# MAPK3 (Mitogen-activated protein kinase) in Macaca mulatta

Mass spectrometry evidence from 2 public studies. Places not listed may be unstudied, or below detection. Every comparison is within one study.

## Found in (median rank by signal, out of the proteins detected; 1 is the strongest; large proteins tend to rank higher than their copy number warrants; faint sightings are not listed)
hypothalamus — no. 330 of 6100 (1 study)
hippocampus — no. 350 of 5800 (1 study)
superior temporal gyrus — no. 380 of 6000 (1 study)
frontal pole — no. 400 of 6000 (1 study)
supramarginal gyrus — no. 420 of 6200 (1 study)
stomach — no. 560 of 6600 (1 study)
ileocecum — no. 530 of 5300 (1 study)
cecum — no. 600 of 6500 (1 study)
uterus — no. 650 of 4800 (1 study)
duodenum — no. 740 of 5900 (1 study)
pituitary gland — no. 940 of 7200 (1 study)
lung — no. 930 of 6200 (1 study)
carotid artery — no. 800 of 4500 (1 study)
aortic arch — no. 1000 of 4800 (1 study)
adrenal gland — no. 1200 of 7100 (1 study)
entorhinal cortex — no. 540 of 1300 (1 study)
skin of back — no. 1100 of 5300 (1 study)
thymus — no. 1300 of 6800 (1 study)
dorsolateral prefrontal cortex — no. 510 of 1100 (1 study)
kidney — no. 1300 of 5900 (1 study)
facial skin — no. 1000 of 3400 (1 study)
spleen — no. 1400 of 6400 (1 study)
thyroid gland — no. 1300 of 5000 (1 study)
femoral artery — no. 1100 of 3500 (1 study)
femoral vein — no. 1100 of 3300 (1 study)
ovary — no. 1300 of 4400 (1 study)
fallopian tube — no. 1600 of 6400 (1 study)
pancreas — no. 2100 of 5300 (1 study)
liver — no. 2200 of 4900 (1 study)